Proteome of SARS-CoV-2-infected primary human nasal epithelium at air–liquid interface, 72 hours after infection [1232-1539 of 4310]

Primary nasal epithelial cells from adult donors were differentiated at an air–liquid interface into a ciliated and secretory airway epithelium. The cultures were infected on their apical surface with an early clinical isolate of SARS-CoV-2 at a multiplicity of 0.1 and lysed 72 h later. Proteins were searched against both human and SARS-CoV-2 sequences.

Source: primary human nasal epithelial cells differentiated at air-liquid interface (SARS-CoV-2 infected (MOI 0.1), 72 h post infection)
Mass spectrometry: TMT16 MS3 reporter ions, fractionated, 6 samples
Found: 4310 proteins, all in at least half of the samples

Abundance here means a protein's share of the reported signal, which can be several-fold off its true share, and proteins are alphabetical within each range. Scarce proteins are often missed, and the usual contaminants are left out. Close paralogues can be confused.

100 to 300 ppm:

| gene name | description |
| --- | --- |
| ALDH16A1 | Aldehyde dehydrogenase family 16 member A1 |
| APOD | Apolipoprotein D |
| ARFIP1 | Arfaptin-1 |
| ATP6V0D1 | V-type proton ATPase subunit d 1 |
| CDK5RAP3 | CDK5 regulatory subunit-associated protein 3 |
| CFAP57 | Cilia- and flagella-associated protein 57 |
| CNTRL | Centriolin |
| CSNK2A1/CSNK2A3 | Casein kinase II subunit alpha |
| CTSS | Cathepsin S |
| CUL4A | Cullin-4A |
| DDAH2 | Putative hydrolase DDAH2 |
| DNPEP | Aspartyl aminopeptidase |
| DPCD | Protein DPCD |
| EIF3K | Eukaryotic translation initiation factor 3 subunit K |
| ERLIN1 | Erlin-1 |
| FHAD1 | Forkhead-associated domain-containing protein 1 |
| FSCN1 | Fascin |
| FXR1 | RNA-binding protein FXR1 |
| GLG1 | Golgi apparatus protein 1 |
| GLTP | Glycolipid transfer protein |
| GM2A | Ganglioside GM2 activator |
| IFT88 | Intraflagellar transport protein 88 homolog |
| IL1RN | Interleukin-1 receptor antagonist protein |
| ITGB4 | Integrin beta-4 |
| LAMA3 | Laminin subunit alpha-3 |
| LSM6 | U6 snRNA-associated Sm-like protein LSm6 |
| LYPD2 | Ly6/PLAUR domain-containing protein 2 |
| MBNL1 | Muscleblind-like protein 1 |
| MBOAT7 | Membrane-bound acylglycerophosphatidylinositol O-acyltransferase MBOAT7 |
| MCU | Calcium uniporter protein, mitochondrial |
| MRPL12 | Large ribosomal subunit protein bL12m |
| MTCH2 | Mitochondrial carrier homolog 2 |
| NACA | Nascent polypeptide-associated complex subunit alpha |
| NDUFA10 | NADH dehydrogenase [ubiquinone] 1 alpha subcomplex subunit 10, mitochondrial |
| NDUFB10 | NADH dehydrogenase [ubiquinone] 1 beta subcomplex subunit 10 |
| NDUFB5 | NADH dehydrogenase [ubiquinone] 1 beta subcomplex subunit 5, mitochondrial |
| NDUFS2 | NADH dehydrogenase [ubiquinone] iron-sulfur protein 2, mitochondrial |
| OCIAD2 | OCIA domain-containing protein 2 |
| PACRG | Parkin coregulated gene protein |
| PAFAH1B1 | Platelet-activating factor acetylhydrolase IB subunit beta |
| PPID | Peptidyl-prolyl cis-trans isomerase D |
| PRPS2 | Ribose-phosphate pyrophosphokinase 2 |
| PSMD7 | 26S proteasome non-ATPase regulatory subunit 7 |
| RALA | Ras-related protein Ral-A |
| RBKS | Ribokinase |
| RBM3 | RNA-binding protein 3 |
| RCC1 | Regulator of chromosome condensation |
| S100A10 | Protein S100-A10 |
| SCIN | Scinderin |
| SF3B2 | Splicing factor 3B subunit 2 |
| SH3GLB2 | Endophilin-B2 |
| SLC25A12 | Electrogenic aspartate/glutamate antiporter SLC25A12, mitochondrial |
| SPATA6 | Spermatogenesis-associated protein 6 |
| SUMO2 | Small ubiquitin-related modifier 2 |
| TJP3 | Tight junction protein ZO-3 |
| TNPO1 | Transportin-1 |
| TOMM40 | Mitochondrial import receptor subunit TOM40 homolog |
| TRAF3IP1 | TRAF3-interacting protein 1 |
| TSTD1 | Thiosulfate:glutathione sulfurtransferase |
| YWHAQ | 14-3-3 protein theta |

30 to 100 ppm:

| symbol | protein | organism |
| --- | --- | --- |
| ABCC1 | Multidrug resistance-associated protein 1 | Homo sapiens |
| ABCE1 | ATP-binding cassette sub-family E member 1 | Homo sapiens |
| ACAT2 | Acetyl-CoA acetyltransferase, cytosolic | Homo sapiens |
| ACOX3 | Peroxisomal acyl-coenzyme A oxidase 3 | Homo sapiens |
| ACP1 | Low molecular weight phosphotyrosine protein phosphatase | Homo sapiens |
| ACP2 | Lysosomal acid phosphatase | Homo sapiens |
| ADD1 | Alpha-adducin | Homo sapiens |
| ADRM1 | Proteasomal ubiquitin receptor ADRM1 | Homo sapiens |
| AGPS | Alkyldihydroxyacetonephosphate synthase, peroxisomal | Homo sapiens |
| AIMP2 | Aminoacyl tRNA synthase complex-interacting multifunctional protein 2 | Homo sapiens |
| AKAP9 | A-kinase anchor protein 9 | Homo sapiens |
| ANP32B | Acidic leucine-rich nuclear phosphoprotein 32 family member B | Homo sapiens |
| ANP32E | Acidic leucine-rich nuclear phosphoprotein 32 family member E | Homo sapiens |
| AP1G1 | AP-1 complex subunit gamma-1 | Homo sapiens |
| APIP | Methylthioribulose-1-phosphate dehydratase | Homo sapiens |
| ARHGDIB | Rho GDP-dissociation inhibitor 2 | Homo sapiens |
| ARL8B | ADP-ribosylation factor-like protein 8B | Homo sapiens |
| ASL | Argininosuccinate lyase | Homo sapiens |
| ATP6V1A | V-type proton ATPase catalytic subunit A | Homo sapiens |
| BAIAP2L1 | BAR/IMD domain-containing adapter protein 2-like 1 | Homo sapiens |
| BCAS1 | Breast carcinoma-amplified sequence 1 | Homo sapiens |
| BST2 | Bone marrow stromal antigen 2 | Homo sapiens |
| C19orf53 | Leydig cell tumor 10 kDa protein homolog | Homo sapiens |
| CALU | Calumenin | Homo sapiens |
| CARHSP1 | Calcium-regulated heat-stable protein 1 | Homo sapiens |
| CASP3 | Caspase-3 | Homo sapiens |
| CCDC13 | Coiled-coil domain-containing protein 13 | Homo sapiens |
| CCDC181 | Coiled-coil domain-containing protein 181 | Homo sapiens |
| CCDC39 | Coiled-coil domain-containing protein 39 | Homo sapiens |
| CD47 | Leukocyte surface antigen CD47 | Homo sapiens |
| CD55 | Complement decay-accelerating factor | Homo sapiens |
| CDC37 | Hsp90 co-chaperone Cdc37 | Homo sapiens |
| CDK1/CDK2/CDK3 | Cyclin-dependent kinase 1 | Homo sapiens |
| CDS1 | Phosphatidate cytidylyltransferase 1 | Homo sapiens |
| CHKB | Choline/ethanolamine kinase | Homo sapiens |
| CHMP4A | Charged multivesicular body protein 4a | Homo sapiens |
| CHMP5 | Charged multivesicular body protein 5 | Homo sapiens |
| CLIP1 | CAP-Gly domain-containing linker protein 1 | Homo sapiens |
| COPG2 | Coatomer subunit gamma-2 | Homo sapiens |
| COPS2 | COP9 signalosome complex subunit 2 | Homo sapiens |
| CPNE1 | Copine-1 | Homo sapiens |
| CPPED1 | Serine/threonine-protein phosphatase CPPED1 | Homo sapiens |
| CRIP2 | Cysteine-rich protein 2 | Homo sapiens |
| CRYL1 | Lambda-crystallin homolog | Homo sapiens |
| CRYZ | Quinone oxidoreductase | Homo sapiens |
| CTBP1 | C-terminal-binding protein 1 | Homo sapiens |
| CTSL | Procathepsin L | Homo sapiens |
| CUL3 | Cullin-3 | Homo sapiens |
| DBT | Lipoamide acyltransferase component of branched-chain alpha-keto acid dehydrogenase complex, mitochondrial | Homo sapiens |
| DDX23 | Probable ATP-dependent RNA helicase DDX23 | Homo sapiens |
| DENR | Density-regulated protein | Homo sapiens |
| DERA | Deoxyribose-phosphate aldolase | Homo sapiens |
| DHRS9 | Dehydrogenase/reductase SDR family member 9 | Homo sapiens |
| DNAAF2 | Protein kintoun | Homo sapiens |
| DNAAF5 | Dynein axonemal assembly factor 5 | Homo sapiens |
| DNAH6 | Dynein axonemal heavy chain 6 | Homo sapiens |
| DNAJA2 | DnaJ homolog subfamily A member 2 | Homo sapiens |
| DNAJC7 | DnaJ homolog subfamily C member 7 | Homo sapiens |
| DSG2 | Desmoglein-2 | Homo sapiens |
| DYNC1LI1 | Cytoplasmic dynein 1 light intermediate chain 1 | Homo sapiens |
| DYNLT1 | Dynein light chain Tctex-type 1 | Homo sapiens |
| EEA1 | Early endosome antigen 1 | Homo sapiens |
| EIF2A | Eukaryotic translation initiation factor 2A | Homo sapiens |
| EIF2S2 | Eukaryotic translation initiation factor 2 subunit 2 | Homo sapiens |
| EIF3F | Eukaryotic translation initiation factor 3 subunit F | Homo sapiens |
| EIF4G2 | Eukaryotic translation initiation factor 4 gamma 2 | Homo sapiens |
| EIF5B | Eukaryotic translation initiation factor 5B | Homo sapiens |
| ELOB | Elongin-B | Homo sapiens |
| ELOC | Elongin-C | Homo sapiens |
| ENOSF1 | Mitochondrial enolase superfamily member 1 | Homo sapiens |
| EPCAM | Epithelial cell adhesion molecule | Homo sapiens |
| EPHX2 | Bifunctional epoxide hydrolase 2 | Homo sapiens |
| EPS8L2 | Epidermal growth factor receptor kinase substrate 8-like protein 2 | Homo sapiens |
| ERGIC1 | Endoplasmic reticulum-Golgi intermediate compartment protein 1 | Homo sapiens |
| ESYT1 | Extended synaptotagmin-1 | Homo sapiens |
| ETFDH | Electron transfer flavoprotein-ubiquinone oxidoreductase, mitochondrial | Homo sapiens |
| EXOSC8 | Exosome complex component RRP43 | Homo sapiens |
| FAHD1 | Oxaloacetate tautomerase FAHD1, mitochondrial | Homo sapiens |
| FAM83H | Protein FAM83H | Homo sapiens |
| FAU | Ubiquitin-like FUBI-ribosomal protein eS30 fusion protein | Homo sapiens |
| FBP1 | Fructose-1,6-bisphosphatase 1 | Homo sapiens |
| FBXW9 | F-box/WD repeat-containing protein 9 | Homo sapiens |
| FHL2 | Four and a half LIM domains protein 2 | Homo sapiens |
| FKBP1A | Peptidyl-prolyl cis-trans isomerase FKBP1A | Homo sapiens |
| FUBP3 | Far upstream element-binding protein 3 | Homo sapiens |
| GALM | Galactose mutarotase | Homo sapiens |
| GALNT2 | Polypeptide N-acetylgalactosaminyltransferase 2 | Homo sapiens |
| GAPVD1 | GTPase-activating protein and VPS9 domain-containing protein 1 | Homo sapiens |
| GARS1 | Glycine--tRNA ligase | Homo sapiens |
| GAS8 | Dynein regulatory complex subunit 4 | Homo sapiens |
| GBA1 | Lysosomal acid glucosylceramidase | Homo sapiens |
| GBE1 | 1,4-alpha-glucan-branching enzyme | Homo sapiens |
| GBP1 | Guanylate-binding protein 1 | Homo sapiens |
| GK/GK3 | Glycerol kinase | Homo sapiens |
| GLA | Alpha-galactosidase A | Homo sapiens |
| GLRX3 | Glutaredoxin-3 | Homo sapiens |
| GMPPA | Mannose-1-phosphate guanylyltransferase regulatory subunit alpha | Homo sapiens |
| GOLM1 | Golgi membrane protein 1 | Homo sapiens |
| GORASP2 | Golgi reassembly-stacking protein 2 | Homo sapiens |
| GTF2I | General transcription factor II-I | Homo sapiens |
| H3C15 | Histone H3.2 | Homo sapiens |
| HACD2 | Very-long-chain (3R)-3-hydroxyacyl-CoA dehydratase 2 | Homo sapiens |
| HACD3 | Very-long-chain (3R)-3-hydroxyacyl-CoA dehydratase 3 | Homo sapiens |
| HDGFL3 | Hepatoma-derived growth factor-related protein 3 | Homo sapiens |
| HIBADH | 3-hydroxyisobutyrate dehydrogenase, mitochondrial | Homo sapiens |
| HLA-A | HLA class I histocompatibility antigen, A alpha chain | Homo sapiens |
| HLA-B | HLA class I histocompatibility antigen, B alpha chain | Homo sapiens |
| HM13 | Signal peptide peptidase | Homo sapiens |
| HMGB2 | High mobility group protein B2 | Homo sapiens |
| HMGN1 | Non-histone chromosomal protein HMG-14 | Homo sapiens |
| HMGN3 | High mobility group nucleosome-binding domain-containing protein 3 | Homo sapiens |
| HNMT | Histamine N-methyltransferase | Homo sapiens |
| HNRNPH2 | Heterogeneous nuclear ribonucleoprotein H2 | Homo sapiens |
| HSD17B10 | 3-hydroxyacyl-CoA dehydrogenase type-2 | Homo sapiens |
| HUWE1 | E3 ubiquitin-protein ligase HUWE1 | Homo sapiens |
| IDI1 | Isopentenyl-diphosphate Delta-isomerase 1 | Homo sapiens |
| IFT57 | Intraflagellar transport protein 57 homolog | Homo sapiens |
| IFT80 | Intraflagellar transport protein 80 homolog | Homo sapiens |
| IGF2BP2 | Insulin-like growth factor 2 mRNA-binding protein 2 | Homo sapiens |
| IMPA1 | Inositol monophosphatase 1 | Homo sapiens |
| IQGAP2 | Ras GTPase-activating-like protein IQGAP2 | Homo sapiens |
| ITGA2 | Integrin alpha-2 | Homo sapiens |
| KLC1 | Kinesin light chain 1 | Homo sapiens |
| LAMB3 | Laminin subunit beta-3 | Homo sapiens |
| LONP1 | Lon protease homolog, mitochondrial | Homo sapiens |
| LPP | Lipoma-preferred partner | Homo sapiens |
| LRRC45 | Leucine-rich repeat-containing protein 45 | Homo sapiens |
| MAGOHB/MAGOH | Protein mago nashi homolog 2 | Homo sapiens |
| MAP1B | Microtubule-associated protein 1B | Homo sapiens |
| MCCC1 | Methylcrotonoyl-CoA carboxylase subunit alpha, mitochondrial | Homo sapiens |
| MGLL | Monoglyceride lipase | Homo sapiens |
| MNS1 | Meiosis-specific nuclear structural protein 1 | Homo sapiens |
| MTA2 | Metastasis-associated protein MTA2 | Homo sapiens |
| MTDH | Protein LYRIC | Homo sapiens |
| MYO1C | Unconventional myosin-Ic | Homo sapiens |
| NAPG | Gamma-soluble NSF attachment protein | Homo sapiens |
| NAXE | NAD(P)H-hydrate epimerase | Homo sapiens |
| NDUFA12 | NADH dehydrogenase [ubiquinone] 1 alpha subcomplex subunit 12 | Homo sapiens |
| NDUFB11 | NADH dehydrogenase [ubiquinone] 1 beta subcomplex subunit 11, mitochondrial | Homo sapiens |
| NDUFS7 | NADH dehydrogenase [ubiquinone] iron-sulfur protein 7, mitochondrial | Homo sapiens |
| NFKB1 | Nuclear factor NF-kappa-B p105 subunit | Homo sapiens |
| NHERF2 | Na(+)/H(+) exchange regulatory cofactor NHE-RF2 | Homo sapiens |
| NIF3L1 | NIF3-like protein 1 | Homo sapiens |
| NIT1 | Deaminated glutathione amidase | Homo sapiens |
| NME9 | Thioredoxin domain-containing protein 6 | Homo sapiens |
| NMT1 | Glycylpeptide N-tetradecanoyltransferase 1 | Homo sapiens |
| NSUN2 | RNA cytosine C(5)-methyltransferase NSUN2 | Homo sapiens |
| NT5DC1 | 5'-nucleotidase domain-containing protein 1 | Homo sapiens |
| NUP205 | Nuclear pore complex protein Nup205 | Homo sapiens |
| OPTN | Optineurin | Homo sapiens |
| ORF1ab | ORF1a polyprotein | Severe acute respiratory syndrome coronavirus 2 |
| OSBP | Oxysterol-binding protein 1 | Homo sapiens |
| PALLD | Palladin | Homo sapiens |
| PC | Pyruvate carboxylase, mitochondrial | Homo sapiens |
| PCM1 | Pericentriolar material 1 protein | Homo sapiens |
| PDAP1 | 28 kDa heat- and acid-stable phosphoprotein | Homo sapiens |
| PDCD6 | Programmed cell death protein 6 | Homo sapiens |
| PDXDC1 | Pyridoxal-dependent decarboxylase domain-containing protein 1 | Homo sapiens |
| PEPD | Xaa-Pro dipeptidase | Homo sapiens |
| PGM3 | Phosphoacetylglucosamine mutase | Homo sapiens |
| PGRMC2 | Membrane-associated progesterone receptor component 2 | Homo sapiens |
| PHF5A | PHD finger-like domain-containing protein 5A | Homo sapiens |
| PIR | Pirin | Homo sapiens |
| PKP2 | Plakophilin-2 | Homo sapiens |
| PLEKHS1 | Pleckstrin homology domain-containing family S member 1 | Homo sapiens |
| PLP2 | Proteolipid protein 2 | Homo sapiens |
| PLSCR1 | Phospholipid scramblase 1 | Homo sapiens |
| PPIL1 | Peptidyl-prolyl cis-trans isomerase-like 1 | Homo sapiens |
| PPM1G | Protein phosphatase 1G | Homo sapiens |
| PPP3CA | Protein phosphatase 3 catalytic subunit alpha | Homo sapiens |
| PRKAA1 | 5'-AMP-activated protein kinase catalytic subunit alpha-1 | Homo sapiens |
| PRKAR1A | cAMP-dependent protein kinase type I-alpha regulatory subunit | Homo sapiens |
| PRPF40A | Pre-mRNA-processing factor 40 homolog A | Homo sapiens |
| PRPS1 | Ribose-phosphate pyrophosphokinase 1 | Homo sapiens |
| PSMB2 | Proteasome subunit beta type-2 | Homo sapiens |
| PSMD14 | 26S proteasome non-ATPase regulatory subunit 14 | Homo sapiens |
| PTGES2 | Prostaglandin E synthase 2 | Homo sapiens |
| PTPN6 | Tyrosine-protein phosphatase non-receptor type 6 | Homo sapiens |
| PURB | Transcriptional regulator protein Pur-beta | Homo sapiens |
| PXN | Paxillin | Homo sapiens |
| RAB1B/RAB1C | Ras-related protein Rab-1B | Homo sapiens |
| RAB5C | Ras-related protein Rab-5C | Homo sapiens |
| RAD23A | UV excision repair protein RAD23 homolog A | Homo sapiens |
| RAD50 | DNA repair protein RAD50 | Homo sapiens |
| RANBP1 | Ran-specific GTPase-activating protein | Homo sapiens |
| RBBP4 | Histone-binding protein RBBP4 | Homo sapiens |
| RBM25 | RNA-binding protein 25 | Homo sapiens |
| RBM39 | RNA-binding protein 39 | Homo sapiens |
| RBM4 | RNA-binding protein 4 | Homo sapiens |
| RCN2 | Reticulocalbin-2 | Homo sapiens |
| RIGI | Antiviral innate immune response receptor RIG-I | Homo sapiens |
| RNF213 | E3 ubiquitin-protein ligase RNF213 | Homo sapiens |
| RPGRIP1L | Protein fantom | Homo sapiens |
| RPL36 | Large ribosomal subunit protein eL36 | Homo sapiens |
| RPL37A | Large ribosomal subunit protein eL43 | Homo sapiens |
| RPS27/RPS27L | Small ribosomal subunit protein eS27 | Homo sapiens |
| RPS6KA1 | Ribosomal protein S6 kinase alpha-1 | Homo sapiens |
| RPS6KA5 | Ribosomal protein S6 kinase alpha-5 | Homo sapiens |
| S100A13 | Protein S100-A13 | Homo sapiens |
| S100A14 | Protein S100-A14 | Homo sapiens |
| SAE1 | SUMO-activating enzyme subunit 1 | Homo sapiens |
| SARG | Specifically androgen-regulated gene protein | Homo sapiens |
| SEC13 | Protein SEC13 homolog | Homo sapiens |
| SEC23B | Protein transport protein Sec23B | Homo sapiens |
| SEC24C | Protein transport protein Sec24C | Homo sapiens |
| SF3B6 | Splicing factor 3B subunit 6 | Homo sapiens |
| SH3GL1/SH3GL2 | Endophilin-A2 | Homo sapiens |
| SIRT5 | NAD-dependent protein deacylase sirtuin-5, mitochondrial | Homo sapiens |
| SLC12A2 | Solute carrier family 12 member 2 | Homo sapiens |
| SLFN5 | Schlafen family member 5 | Homo sapiens |
| SLTM | SAFB-like transcription modulator | Homo sapiens |
| SMC1A | Structural maintenance of chromosomes protein 1A | Homo sapiens |
| SNRPD1 | Small nuclear ribonucleoprotein Sm D1 | Homo sapiens |
| SNRPG/SNRPGP15 | Small nuclear ribonucleoprotein G | Homo sapiens |
| SNU13 | NHP2-like protein 1 | Homo sapiens |
| SNX3 | Sorting nexin-3 | Homo sapiens |
| SPACA9 | Sperm acrosome-associated protein 9 | Homo sapiens |
| SPATS2L | SPATS2-like protein | Homo sapiens |
| SPR | Sepiapterin reductase | Homo sapiens |
| SPTLC1 | Serine palmitoyltransferase 1 | Homo sapiens |
| SRP68 | Signal recognition particle subunit SRP68 | Homo sapiens |
| SRSF5 | Serine/arginine-rich splicing factor 5 | Homo sapiens |
| SRSF9 | Serine/arginine-rich splicing factor 9 | Homo sapiens |
| STING1 | Stimulator of interferon genes protein | Homo sapiens |
| STT3B | Dolichyl-diphosphooligosaccharide--protein glycosyltransferase subunit STT3B | Homo sapiens |
| STUB1 | E3 ubiquitin-protein ligase CHIP | Homo sapiens |
| SYPL1 | Synaptophysin-like protein 1 | Homo sapiens |
| TEKT3 | Tektin-3 | Homo sapiens |
| THYN1 | Thymocyte nuclear protein 1 | Homo sapiens |
| TIMM44 | Mitochondrial import inner membrane translocase subunit TIM44 | Homo sapiens |
| TMEM205 | Transmembrane protein 205 | Homo sapiens |
| TMEM209 | Transmembrane protein 209 | Homo sapiens |
| TMEM43 | Transmembrane protein 43 | Homo sapiens |
| TOMM34 | Mitochondrial import receptor subunit TOM34 | Homo sapiens |
| TP53BP1 | TP53-binding protein 1 | Homo sapiens |
| TRA2A | Transformer-2 protein homolog alpha | Homo sapiens |
| TSG101 | Tumor susceptibility gene 101 protein | Homo sapiens |
| TTLL12 | Tubulin--tyrosine ligase-like protein 12 | Homo sapiens |
| UBA52 | Ubiquitin-ribosomal protein eL40 fusion protein | Homo sapiens |
| UBE2I | SUMO-conjugating enzyme UBC9 | Homo sapiens |
| USP14 | Ubiquitin carboxyl-terminal hydrolase 14 | Homo sapiens |
| USP7 | Ubiquitin carboxyl-terminal hydrolase 7 | Homo sapiens |
| UTRN | Utrophin | Homo sapiens |
| WDR19 | WD repeat-containing protein 19 | Homo sapiens |
| WDR35 | WD repeat-containing protein 35 | Homo sapiens |
| YBX1 | Y-box-binding protein 1 | Homo sapiens |
| ZC3H18 | Zinc finger CCCH domain-containing protein 18 | Homo sapiens |
| ZC3HAV1 | Zinc finger CCCH-type antiviral protein 1 | Homo sapiens |